## GEBPL (GLABROUS1 enhancer-binding protein-like), Arabidopsis thaliana

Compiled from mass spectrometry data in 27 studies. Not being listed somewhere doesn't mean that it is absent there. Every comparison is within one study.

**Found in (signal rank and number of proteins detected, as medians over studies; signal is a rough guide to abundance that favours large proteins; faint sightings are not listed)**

- cell suspension culture [#840 of 4800 (1 study)]
- cultured cells [#1400 of 3500 (3 studies, 610 to 1600)]
- seed [#2000 of 7800 (1 study)]
- shoot [#1900 of 6100 (2 studies, 1300 to 2400)]
- whole plant [#2400 of 6500 (3 studies, 900 to 3600)]
- mature pollen [#1900 of 3700 (1 study)]
- leaf [#1900 of 3700 (2 studies, 1900 to 2000)]
- seedling [#2300 of 5000 (8 studies, middle half 1700 to 2800)]
- root [#2800 of 7100 (4 studies, 1800 to 3900)]

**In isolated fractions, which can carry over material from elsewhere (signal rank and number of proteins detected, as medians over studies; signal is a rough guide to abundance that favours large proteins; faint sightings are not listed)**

- leaf nuclei, nuclear extract [#49 of 1600 (1 study)]
- inflorescence, nuclei-enriched extract [#150 of 3200 (1 study)]
- chloroplasts [#690 of 3700 (1 study)]
- shoot, thylakoids [#690 of 2600 (1 study)]

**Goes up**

- Arabidopsis thaliana plants; nitrogen starvation vs control with nitrogen, in atg5 knockout: 1.5× (n=4)

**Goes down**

- whole seedlings of Arabidopsis thaliana Col-0 grown 3 days in the dark; 72 h white light vs 0 h (etiolated): 1.9× (n=3)
- whole seedlings of Arabidopsis thaliana Col-0 grown 3 days in the dark; 96 h white light vs 0 h (etiolated): 2.1× (n=3)

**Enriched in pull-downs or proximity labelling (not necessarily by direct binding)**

- streptavidin pull-downs from 10-day-old Arabidopsis thaliana seedlings; PININ-TurboID vs TurboID-YFP control: 10× (n=3)
- anti-GFP pull-downs from nucleus-enriched extracts of 10-day-old Arabidopsis thaliana seedlings; ACINUS-VENUS-TurboID pull-down vs YFP-TurboID control pull-down: quantified only in ACINUS bait (n=3)

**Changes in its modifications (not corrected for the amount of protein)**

- T78 phosphorylation (Q9SB42): Arabidopsis thaliana suspension cell cultures; phosphate vs phosphate-starved: 3.3× higher (n=4)
- T90 phosphorylation (Q9SB42): Arabidopsis thaliana suspension cell cultures; phosphate vs phosphate-starved: 6.6× higher (n=4)